== USP10 – Ubiquitin carboxyl-terminal hydrolase 10 in Bos taurus [A5PJS6] ==

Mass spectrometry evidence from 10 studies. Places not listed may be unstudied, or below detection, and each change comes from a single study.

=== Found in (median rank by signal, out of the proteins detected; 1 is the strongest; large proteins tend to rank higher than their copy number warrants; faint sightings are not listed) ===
• myoblasts [no. 1300 of 4800 (1 study)]
• blastocyst [no. 1300 of 2000 (1 study)]
• MDBK cells [no. 1800 of 3100 (1 study)]
• MDBK cells (Bos taurus with Caprine alphaherpesvirus 1) [no. 1800 of 3100 (1 study)]
• rumen epithelium [no. 1900 of 3000 (1 study)]
• granulosa cells [no. 2200 of 4100 (1 study)]
• testis [no. 2400 of 4400 (1 study)]
• kidney [no. 2600 of 5200 (1 study)]
• arcuate nucleus [no. 2500 of 4300 (1 study)]

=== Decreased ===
• conventional differentiation medium vs undifferentiated myoblasts in myoblast medium — primary bovine myoblast lines derived from skeletal muscle and expanded in culture — 1.8x (n=2)

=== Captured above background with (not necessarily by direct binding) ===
• anti-alpha4s pull-down vs OX8 control antibody pull-down — immunoprecipitates from bovine testis — 29x (n=4)

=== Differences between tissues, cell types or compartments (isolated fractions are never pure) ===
• outer cortex region 1 vs outer cortex region 2 — insoluble fraction of lens cortex fiber cells from bovine lenses — 2x higher (n=4)